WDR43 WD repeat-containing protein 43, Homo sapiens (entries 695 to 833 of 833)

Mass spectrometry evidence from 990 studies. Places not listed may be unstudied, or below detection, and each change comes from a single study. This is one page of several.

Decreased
• human induced pluripotent stem cells differentiated into keratinocytes in culture; day 17 of differentiation vs day 0: 3.3x (n=5)
• human KOLF2.1J iPSCs differentiated into neurons in culture; day 7 of neuronal differentiation vs undifferentiated iPSCs: 1.9x (n=5)
• human KOLF2.1J iPSCs differentiated into neurons in culture; day 10 of neuronal differentiation vs undifferentiated iPSCs: 2.8x (n=5)
• human KOLF2.1J iPSCs differentiated into neurons in culture; day 14 of neuronal differentiation vs undifferentiated iPSCs: 2.9x (n=5)
• human KOLF2.1J iPSCs differentiated into neurons in culture; day 21 of neuronal differentiation vs undifferentiated iPSCs: 2.6x (n=5)
• human KOLF2.1J iPSCs differentiated into neurons in culture; day 28 of neuronal differentiation vs undifferentiated iPSCs: 3.4x (n=5)
• human Ff-I01 iPSCs differentiated into hepatocyte-like cells in 2D culture; day 11 of differentiation vs day 0 iPSCs: 1.4x (n=3)
• human Ff-I01 iPSCs differentiated into hepatocyte-like cells in 2D culture; day 13 of differentiation vs day 0 iPSCs: 1.6x (n=3)
• human Ff-I01 iPSCs differentiated into hepatocyte-like cells in 2D culture; day 17 of differentiation vs day 0 iPSCs: 2x (n=2)
• human Ff-I01 iPSCs differentiated into hepatocyte-like cells in 2D culture; day 21 of differentiation vs day 0 iPSCs: 2.7x (n=3)
• human jejunal enteroids derived from adult stem cells; apical-out suspension culture vs Matrigel culture, both in differentiation medium for 6 days: 5.9x (n=4)
• lysosomes isolated by Lyso-IP from human K562 CRISPRi cells (total lysosomal extract); ATP6V1E1 knockdown vs non-targeting control: 1.9x (n=3)
• immortalized human KM155C25 skeletal muscle satellite cells; differentiation day 4 (96 h) vs proliferating myoblasts (day -1): 1.3x (n=3)
• RNA-crosslinked protein interphase (OOPS) from human KU812 cells; RUNX1 depletion vs control: 2.1x (n=3)
• fresh-frozen tumour tissue from patients with liver or bile duct cancers; hepatocellular carcinoma vs intrahepatic cholangiocarcinoma on normal liver: 6.5x (n=6)
• human LNCaP cells grown in charcoal-stripped serum medium; 10 nM R1881 vs ethanol vehicle: 1.7x (n=3)
• human LUHMES cells differentiated towards neurons in culture; day 15 of differentiation vs day 0, wild type: 4.1x (n=3)
• human MCF10A cells; TGF-β1 (10 days) vs untreated: 1.6x (n=2)
• human MCF-7 breast cancer cells FACS-sorted from 3D spheroids; co-culture with neural progenitor cells vs spheroids alone: 1.4x (n=4)
• human MCF7 breast cancer cells; long-term estrogen-deprived (LTED) vs parental, both serum-starved and unstimulated: 1.5x (n=3)
• human MCF7 breast cancer cells; long-term estrogen-deprived (LTED) cells in their own estrogen-free medium vs parental cells in normal medium: 2.4x (n=3)
• human MCF7 breast cancer cells; long-term estrogen deprivation vs parental regular medium: 2.7x (n=3)
• human MDA-MB-231 breast cancer cells; palbociclib (7 days) vs DMSO, in serum-containing medium: 2.4x (n=2)
• human MDA-MB-231 breast cancer cells; palbociclib (7 days) vs DMSO, serum-free medium for the last 24 h: 1.8x (n=3)
• human MDA-MB-231 breast cancer cells vs human MCF-10A breast epithelial cells; MDA-MB-231 triple-negative breast cancer cells vs non-tumorigenic MCF-10A cells: 2x (n=9)
• primary human myotubes differentiated in culture from skeletal muscle myoblasts in serum-free medium; IGF1 supplementation vs none, day 8 of differentiation: 1.7x (n=4)
• 3D neural stem cell spheroids derived from human SBAD2 iPSCs by neural induction vs human SBAD2 induced pluripotent stem cells; day 21 neural stem cells vs day 0 iPSCs: 3.3x (n=5)
• human PANC-1 pancreatic cancer cells; RMC-7977 (168 h) vs DMSO: 1.5x (n=3)
• human ReNcell neural stem cells differentiated into neurons; day 3 vs day 0 of neuronal induction, 2D culture: 2.1x (n=2)
• human ReNcell neural stem cells differentiated into neurons; day 8 vs day 0 of neuronal induction, 2D culture: 2.9x (n=2)
• human ReNcell neural stem cells differentiated into neurons; day 18 vs day 0 of neuronal induction, 2D culture: 2.9x (n=2)
• human ReNcell neural stem cells differentiated into neurons; day 3 vs day 0 of neuronal induction, 3D culture: 2x (n=2); this study has 2 more such comparisons
• human RPE1 cells arrested in G1 with palbociclib; palbociclib 6 days vs 2 days: 1.4x (n=3)
• human RPE1 cells arrested in G1 with palbociclib; palbociclib alone (enlarged) vs palbociclib plus Torin1 for 6 days: 1.4x (n=3)
• human SEM B-cell acute lymphoblastic leukemia cells carrying an auxin-inducible degron on CTCF; CTCF degradation by IAA (48 h) vs untreated: 1.3x (n=3)
• human SH-SY5Y neuroblastoma cells; differentiated vs undifferentiated, wild type: 1.7x (n=3)
• human SH-SY5Y neuroblastoma cells; retinoic acid in 3% FBS for 6 days vs undifferentiated: 1.7x (n=3)
• human SH-SY5Y neuroblastoma cells; retinoic acid then retinoic acid plus TPA in 3% FBS for 6 days vs undifferentiated: 1.6x (n=3)
• human SK-HEP-1 hepatocellular carcinoma cells; 3D culture vs 2D culture: 1.6x (n=4)
• human pluripotent stem cells differentiating into cerebral organoids; 8 days vs 0 min of differentiation: 1.3x (n=4)
• human naive pluripotent stem cells differentiated in 2D culture toward trophectoderm; 2% DMSO vs N2B27 medium without DMSO: 1.6x
• human U1 promonocytic cells latently infected with HIV-1; DON vs untreated: 1.4x (n=3)
• human U1 promonocytic cells latently infected with HIV-1; DON plus prostratin vs untreated: 1.4x (n=3)
• human U251 glioblastoma cells under continuous temozolomide treatment; temozolomide for 3 days vs untreated: 1.5x (n=5)
• human U251 glioblastoma cells under continuous temozolomide treatment; temozolomide for 6 days vs untreated: 2.1x (n=5)
• human U937 promonocytic cells; DON vs untreated: 1.5x (n=3)
• human U937 promonocytic cells; DON plus prostratin vs untreated: 1.5x (n=3)
• human WI-38 fibroblast cells; aging vs control: 1.7x

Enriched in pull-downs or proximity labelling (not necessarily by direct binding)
• streptavidin pull-downs of biotinylated proteins from human AD-293 cells transiently expressing BirA* fusions, grown with biotin; BirA*-TLK2 pull-down vs BirA* alone: 2.2x (n=9)
• GFP pull-downs from chromatin-enriched fractions of human cells; GFP-ELOF1 pull-down vs GFP alone, untreated: 3.3x (n=4)
• GFP pull-downs from chromatin-enriched fractions of human cells; GFP-ELOF1 pull-down vs GFP alone, after UV: 6.4x (n=4)
• GFP pull-downs from chromatin-enriched fractions of human cells; mutant GFP-ELOF1 pull-down vs GFP alone, untreated: 13x (n=4)
• GFP pull-downs from chromatin-enriched fractions of human cells; mutant GFP-ELOF1 pull-down vs GFP alone, after UV: 13x (n=4)
• streptavidin pull-downs of biotinylated proteins from fixed human cultured cells; 45S rRNA FISH+ labeling vs control: 2.8x (n=3)
• BioID streptavidin pull-downs of BirA*-ARGLU1 from human Flp-In T-REx 293 cells vs streptavidin pull-downs of BirA* control from human Flp-In T-REx 293 cells; BirA*-ARGLU1 pull-down vs BirA* alone, both vehicle-treated: 22x (n=2)
• BioID proximity-labeling pull-downs from human Flp-In T-REx 293 cells; BirA-ADAR1 p110 vs BirA-GFP, both interferon alpha 2a treated: quantified only in p110 IFN (n=3)
• BioID proximity-labeling pull-downs from human Flp-In T-REx 293 cells; BirA-ADAR1 p110 vs BirA-GFP, both poly(I:C) treated: quantified only in p110 poly(I:C) (n=3)
• BioID proximity-labeling pull-downs from human Flp-In T-REx 293 cells; BirA-ADAR1 p110 EAA mutant vs BirA-GFP, both poly(I:C) treated: quantified only in p110 EAA poly(I:C) (n=3)
• anti-HA pull-downs from formaldehyde-crosslinked human HAP1 cells; SRBD1-HA pull-down vs parental cells without HA tag: 2.5x (n=4)
• streptavidin pull-downs of biotinylated nuclear proteins from human HCT116 cells; RBM42-APEX2 pull-down vs parental control without APEX2, both etoposide-treated: quantified only in RBM42-APEX2 etoposide (n=3)
• anti-GFP pull-downs from human HCT116 cells; UTP4-GFP pull-down vs control: 17x (n=3)
• anti-GFP pull-downs from human HCT116 cells; PES1-GFP pull-down vs untagged control: 2.7x (n=5)
• streptavidin pull-downs from human HCT116 cells; RPN11-biotin pull-down vs untagged wild-type control, not crosslinked: quantified only in RPN11 bait (n=2)
• streptavidin pull-downs of biotinylated proteins from human HEK293 Flp-In T-REx cells expressing FLAG-TurboID constructs; full-length RNPS1-TurboID vs NLS-TurboID control: quantified only in RNPS1 full-length (n=4)
• streptavidin pull-downs from human HEK293 cells; tLT330-BirA*Flag pull-down vs BirA*Flag alone: 5.2x (n=3)
• pull-downs with recombinant AMP-Rlig1 from lysates of human HEK293 Rlig1-knockout cells vs pull-downs with beads alone from lysates of human HEK293 Rlig1-knockout cells; AMP-Rlig1 pull-down vs bead control, unstressed cells: quantified only in AMP-Rlig1 (n=3)
• pull-downs with recombinant K57A-Rlig1 from lysates of human HEK293 Rlig1-knockout cells vs pull-downs with beads alone from lysates of human HEK293 Rlig1-knockout cells; K57A-Rlig1 pull-down vs bead control, unstressed cells: quantified only in K57A-Rlig1 (n=3)
• Strep-Tactin pull-downs from human HEK293T cell lysate; H1.2 pull-down vs empty beads: 340x (n=3)
• human 293T cells; organic solvent extraction of cross-linked nucleic acid-protein complexes vs total cell lysate: 4.3x (n=3)
• anti-FLAG pull-downs from human HEK293T cells; wild-type 3xFLAG-RPAP3 pull-down vs empty FLAG vector: quantified only in RPAP3 WT (n=3)
• anti-GFP pull-downs from human HEK293T cells expressing EGFP-RBM10 vs anti-GFP pull-downs from human HEK293T cells expressing EGFP; EGFP-RBM10 pull-down vs EGFP alone, both untreated: quantified only in RBM10 untreated (n=3)
• streptavidin pull-downs from human HEK293T cells expressing miniTurbo; G4PID pull-down vs miniTurbo alone: quantified only in G4PID (n=3)
• anti-FLAG pull-downs from human MDA-MB-231 cells; Flag-UBL3 pull-down vs Flag empty vector: quantified only in Flag-UBL3 (n=3)
• human Group 3 medulloblastoma cells; NDP52 IP vs control IP, both irradiated: 4.1x (n=3)
• immunoprecipitates from human U2OS cells; anti-SUMO2/3 IP vs control IgG IP, in wild-type cells: 2.7x (n=3)
• streptavidin pull-downs from human U2OS Flp-In T-REx cells expressing TurboID fusions, induced with tetracycline for 24 h; TurboID-TAp53β pull-down vs TurboID alone: 4.8x (n=3)

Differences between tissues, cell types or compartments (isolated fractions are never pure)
• Homo sapiens; embryonal carcinoma cells vs foreskin fibroblasts: 7.2x higher (n=3)
• Homo sapiens; cancer-associated fibroblasts vs cancer cell lines: 1.8x lower (n=3)
• Homo sapiens CD4+ T cells; nucleus vs cytosol, resting cells: 7.5x higher (n=3)
• cortical brain tissue of healthy adult humans; isolated cerebral vessels vs bulk cortical tissue: 11x higher (n=4)
• Homo sapiens cultured cells; nucleus vs cytoplasm in mock-infected cells: 600x higher (n=4)
• Homo sapiens; embryonic stem cells vs foreskin fibroblasts: 4.9x higher (n=3)
• laser-microdissected epithelial cells from human fallopian tube lesions and high-grade serous carcinoma; FOXJ1-positive vs FOXJ1-negative epithelium: 1.9x lower (n=25)
• Homo sapiens; fibroblasts vs embryonic stem cells: 1.6x lower (n=3)
• Homo sapiens; fibroblasts vs iPSCs: 1.9x lower (n=3)
• Homo sapiens; foreskin fibroblasts vs H9 embryonic stem cells: 1.6x lower (n=3)
• Homo sapiens; foreskin fibroblasts vs HS980 embryonic stem cells: 1.7x lower (n=3)
• Homo sapiens foreskin fibroblasts; nuclear vs cytoplasmic fraction, mock-infected: quantified only in Nucleus mock (n=3)
• human HEK293T cells expressing cleavable epitope-tagged REEP5; microsomes vs cell lysate: 1.7x higher (n=3)
• Homo sapiens; hepatic stellate cells vs hepatocytes: 2.7x higher (n=3)
• Homo sapiens; HepG2 cells vs PH5CH hepatocytes: 2.1x higher (n=3)
• Homo sapiens; HLE cells vs PH5CH hepatocytes: 1.8x higher (n=3)
• Homo sapiens; HT-29 cells vs iPSCs: 1.4x lower (n=3)
• Homo sapiens; HUVECs vs iPSCs: 4.2x lower (n=3)
• Homo sapiens; KURAMOCHI vs OVSAHO cells: 1.5x lower (n=6)
• Homo sapiens; KURAMOCHI vs NIHOVCAR3 cells: 2.3x lower (n=6)
• Homo sapiens; liver sinusoidal endothelial cells vs hepatocytes: 3.8x higher (n=3)
• extracellular vesicles from human MDA-MB-231 breast cancer cells; MoVes vs small EVs: 3.6x lower (n=3)
• Homo sapiens; monocytes vs CD8+ T cells: 2.1x lower (n=4)
• human neural stem cells; nucleus vs whole cell input: 8.1x higher (n=4)
• human neural stem cells; nucleus vs cytosol: 11x higher (n=4)
• Homo sapiens; RKO cells vs iPSCs: 1.5x higher (n=3)

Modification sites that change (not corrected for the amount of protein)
• K491 acetylation (Q15061): human HAP1 cells; HDAC3 knockout with catalytically inactive HDAC3 vs wild type: 1.4x higher (n=3)
• K75 acetylation (Q15061): human JJN3 multiple myeloma cells; KANSL2 knockout vs wild type: 1.4x higher (n=4)
• S431 phosphorylation (Q15061): human 5637 bladder cancer cells; hypoxia and glucose deprivation vs normoxia and glucose-replete: quantified only in 5637 normoxia (n=3)
• S431 phosphorylation (Q15061): human A549 cells; HBSS starvation (1 h) vs fed DMEM: 1.6x lower (n=6)
• S431 phosphorylation (Q15061): human A549-ACE2 cells; SARS-CoV-2 infection (24 h) vs mock: 1.5x lower (n=3)
• S431 phosphorylation (Q15061): human BE(2)-C MYCN-amplified neuroblastoma cells; vincristine vs untreated: 3x higher (n=3)
• S431 phosphorylation (Q15061): human BL-2 Burkitt lymphoma cells; 30 min anti-IgM stimulation vs unstimulated, both with DMSO solvent: 1.8x lower (n=2)
• S431 phosphorylation (Q15061): human MIA PaCa-2 pancreatic cancer cells; MRTX1257 (24 h) vs DMSO: 1.6x lower (n=4)
• S431 phosphorylation (Q15061): human OVCAR5 ovarian cancer cells; cisplatin for 24 h vs untreated, V5 control cells: 2x lower (n=4)
• S431 phosphorylation (Q15061): human OVCAR5 ovarian cancer cells; cisplatin for 24 h vs untreated, V5-CT45 cells: 1.7x lower (n=4)
• S431 phosphorylation (Q15061): human PANC-1 pancreatic carcinoma cells; vvDD-IL2 vaccinia virus infection vs mock: 1.4x lower (n=4)
• S431 phosphorylation (Q15061): human pancreatic ductal adenocarcinoma cells; copanlisib (24 h) vs vehicle control (24 h): 2.2x lower (n=3)
• S431 phosphorylation (Q15061): human pancreatic ductal adenocarcinoma cells; copanlisib plus subasumstat (24 h) vs vehicle control (24 h): 2.5x lower (n=3)
• S431 phosphorylation (Q15061): human retinal pigment epithelial cells; USP7 inhibitor (4 h) vs untreated: 1.5x lower (n=2)
• S431 phosphorylation (Q15061): human retinal pigment epithelial cells; okadaic acid vs untreated: 2.6x higher (n=3)
• S431 phosphorylation (Q15061): human RPE-1 retinal pigment epithelial cells; DYRK1A(WT)-SFB overexpression vs parental: 2.6x lower (n=4)
• S431 phosphorylation (Q15061): human RPE-1 retinal pigment epithelial cells; kinase-dead DYRK1A(K188R)-SFB vs wild-type DYRK1A-SFB overexpression: 3.6x higher (n=4)
• S431 phosphorylation (Q15061): human pluripotent stem cells differentiating into cerebral organoids; 4 days vs 0 min of differentiation: 1.9x lower (n=4)
• S431 phosphorylation (Q15061): human pluripotent stem cells differentiating into cerebral organoids; 8 days vs 0 min of differentiation: 2.4x lower (n=4)
• S431 phosphorylation (Q15061): human SW-480 colorectal adenocarcinoma cells; LB-100 (4 µM, 12 h) vs untreated: 2x higher (n=4)
• S431 phosphorylation (Q15061): human U251 glioblastoma cells; 10 µM ALGERNON (72 h) vs untreated: 2.2x higher (n=4)
• S590 phosphorylation (Q15061): human 59M ovarian cancer cells; carboplatin vs untreated, control siRNA: 4.6x lower (n=4)
• S590 phosphorylation (Q15061): human retinal pigment epithelial cells; USP7 inhibitor (2 h) vs untreated: 1.3x lower (n=3)
• S590 phosphorylation (Q15061): human retinal pigment epithelial cells; okadaic acid vs untreated: 1.4x lower (n=3)
• S590 phosphorylation (Q15061): human pluripotent stem cells differentiating into cerebral organoids; 4 days vs 0 min of differentiation: 1.4x lower (n=4)
• S590 phosphorylation (Q15061): human pluripotent stem cells differentiating into cerebral organoids; 8 days vs 0 min of differentiation: 1.7x lower (n=4)
• S77 phosphorylation (Q15061): human 59M ovarian cancer cells; CT45 siRNA vs control siRNA, untreated: 1.7x lower (n=4)
• S77 phosphorylation (Q15061): human 59M ovarian cancer cells; CT45 siRNA vs control siRNA, carboplatin: 1.9x lower (n=4)
• S77 phosphorylation (Q15061): human Jurkat T cells; activation for 6 h vs unstimulated: 2x higher (n=3)
• S77 phosphorylation (Q15061): human MM.1S multiple myeloma cells; z-VAD-FMK added to carfilzomib vs carfilzomib alone: 1.6x lower (n=3)
• S77 phosphorylation (Q15061): human retinal pigment epithelial cells; okadaic acid vs untreated: 1.6x lower (n=3)
• S77 phosphorylation (Q15061): human RPE1 epithelial cells; DYRK1B-SFB overexpression (doxycycline, 36 h) vs DYRK1B control line: 2.4x lower (n=2)
• S77 phosphorylation (Q15061): human pluripotent stem cells differentiating into cerebral organoids; 4 days vs 0 min of differentiation: 2.2x lower (n=4)
• S77 phosphorylation (Q15061): human pluripotent stem cells differentiating into cerebral organoids; 8 days vs 0 min of differentiation: 2.3x lower (n=4)
• S77 phosphorylation (Q15061): human U251 glioblastoma cells; 10 µM L41 (72 h) vs untreated: 2x lower (n=4)
• T321 phosphorylation (Q15061): human ML-1 cells; 10% serum (10 min) vs untreated: 3.3x lower (n=4)
• T394 phosphorylation (Q15061): human NCI-H358 lung cancer cells; MRTX1257 (24 h) vs DMSO: 1.4x lower (n=4)